== Homo sapiens 1-acyl-sn-glycerol-3-phosphate acyltransferase (Q71VH6) ==

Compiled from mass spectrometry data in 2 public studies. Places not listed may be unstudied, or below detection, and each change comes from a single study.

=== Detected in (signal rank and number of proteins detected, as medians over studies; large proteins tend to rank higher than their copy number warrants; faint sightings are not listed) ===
* blood platelets: no. 1500 of 4100 (1 study)

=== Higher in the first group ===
* day 12 of HC3X differentiation vs day 0 undifferentiated — human induced pluripotent stem cells undergoing hepatogenic differentiation — 3.3-fold (n=4)
* day 20 of HC3X differentiation vs day 0 undifferentiated — human induced pluripotent stem cells undergoing hepatogenic differentiation — 2.4-fold (n=4)